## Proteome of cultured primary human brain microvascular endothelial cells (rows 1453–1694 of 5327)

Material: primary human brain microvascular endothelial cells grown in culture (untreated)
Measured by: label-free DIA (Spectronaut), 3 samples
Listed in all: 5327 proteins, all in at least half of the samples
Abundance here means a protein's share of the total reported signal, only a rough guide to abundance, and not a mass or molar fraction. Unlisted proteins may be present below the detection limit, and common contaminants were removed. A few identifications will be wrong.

gene name	abundance (ppm)
GCLM	80
RPS27	80
ARPC1A	79
LPP	79
PYGL	79
RPL39/RPL39P5	79
FDFT1	79
PICALM	79
GIT1	79
AP1B1	79
EDF1	79
CLUH	79
RRAS2	79
FHOD1	79
ACP2	79
GMPPA	79
HMGB3	79
CHCHD3	79
AKR7A2	78
MPDU1	78
RABGGTA	78
MTREX	78
BOP1	78
TFB1M	78
WFS1	78
THOP1	78
PACSIN2	78
TIMM44	78
SYNE1	78
AP1G1	78
NDUFA8	78
MESD	77
MRPL37	77
SNRPA	77
ME1	77
MTDH	77
ARPC5L	77
TPM2	77
CCDC50	76
PIK3C2A	76
AFG3L2	76
HDGF	76
TOMM70	76
GMPR2	76
PRPF4	76
PPM1G	76
MLEC	76
H1-2	76
CIAPIN1	76
RBX1	76
ITPRID2	76
HEXA	76
ATP6V1G1	76
CCDC47	76
PMPCA	76
GNAS	75
PCYOX1	75
CUL4A	75
LXN	75
TXNDC12	75
RPA1	75
ARRB1	74
HS1BP3	74
CPPED1	74
ZNF428	74
NAXE	74
SH3PXD2B	74
EDIL3	74
P3H4	74
GSTM3	74
TXLNA	74
NUP214	74
TPT1	73
H1-4	73
SUCLG2	73
CPSF7	73
PSAT1	73
SNW1	73
ACAA2	73
ABCF2	73
LRRC8A	73
UFC1	73
CHD4	72
PTPA	72
UMPS	72
COPS2	72
SUB1	72
DCPS	72
FIS1	72
SVIL	72
FAM114A1	72
MRPL17	72
RPL29	72
DPM1	72
DNAJC9	72
CLINT1	71
OSTF1	71
SUMO1	71
ERGIC1	71
ALDH16A1	71
SRSF11	71
TRIM47	71
CD151	71
NXN	71
WDR77	71
TP53BP1	70
NLN	70
ADD1	70
FAF2	70
DUSP3	70
EXOC7	70
PWP1	70
CDK1	70
RHOG	70
AKT1	70
GAA	70
SYNPO	70
ALDH1B1	70
TOLLIP	69
MAP1LC3B2/MAP1LC3B	69
CNTNAP1	69
UBTF	69
OCIAD1	69
PFDN2	69
TCEA1	69
ATP6V1E1	69
SORD	69
LSM8	69
ITGB5	69
GALE	69
SPTLC1	69
PAIP1	69
CLPTM1	69
MYCT1	69
ANKFY1	68
NDUFA5	68
TRIP13	68
MYO1E	68
SON	68
ACTL6A	68
COPS8	68
DNAJA1	68
SAMHD1	68
VAMP3	68
PTPN12	68
TSPAN3	68
DNMBP	67
EIF2AK2	67
TTC1	67
ATP5F1E/ATP5F1EP2	67
PKN1	67
LPCAT2	67
SMARCC1	67
AIMP2	67
TBC1D4	67
HTRA1	67
NUP160	67
MOV10	67
HSPA2	67
UBE2D2	67
EIF2B4	67
SUMF2	67
PMVK	67
CLU	67
SCFD1	67
PES1	67
CUL1	67
EIF1	66
RPS15	66
TOMM22	66
RNF149	66
RAVER1	66
POLR2A	66
TIMM13	66
SP100	66
STK24	65
ARL3	65
UBA3	65
ERG	65
RTN3	65
TIGAR	65
SMAD1	65
UCHL5	65
DAP3	65
EEF1E1	65
TBCK	65
BYSL	65
METAP2	65
SART1	65
ESYT2	64
ARFGAP3	64
SMU1	64
HECTD1	64
TBCD	64
SMC2	64
HDGFL2	64
HACD3	64
RAP2B	64
RRAS	64
SYNM	64
HPCAL1	64
TRIP12	64
WASHC5	64
GAPVD1	64
BLVRB	64
MAGT1	64
ITPR3	64
ASL	64
SSH2	64
TRMT112	64
FAU	63
DUSP23	63
ABI3	63
EIF3M	63
DCTN4	63
ATP2B4	63
SLC27A4	63
GOLGA3	63
OSBP	63
SMS	62
TMEM30A	62
GBF1	62
NDUFA13	62
FOCAD	62
ARHGEF7	62
PRKAR2B	62
CPSF1	62
GORASP2	62
DDX39A	62
SNRPF	62
PHPT1	62
GEMIN5	62
MRPS27	62
VPS16	62
GOLGB1	62
MRPL13	62
EML3	62
AP3M1	62
ABCF1	61
AP3D1	61
GMFB	61
ARL1	61